Rattus norvegicus Guanine nucleotide-binding protein subunit alpha (Gna14)

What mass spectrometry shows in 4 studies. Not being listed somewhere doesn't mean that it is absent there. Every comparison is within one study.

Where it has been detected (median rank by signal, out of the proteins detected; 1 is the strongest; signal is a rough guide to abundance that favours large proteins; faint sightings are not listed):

  trigeminal ganglion; rank 700 of 4800 (1 study)
  bone marrow mesenchymal stromal cells; rank 1000 of 7300 (1 study)
  Sertoli cells; rank 3000 of 4400 (1 study)

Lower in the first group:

  angiotumoroid (tumor cells plus microvascular fragments) vs microvascular fragment spheroid [angiotumoroids of primary rat breast tumor cells co-cultured with adipose-derived microvascular fragments in low-attachment culture vs spheroids of rat adipose-derived microvascular fragments grown in low-attachment culture]: 1.8-fold (n=4)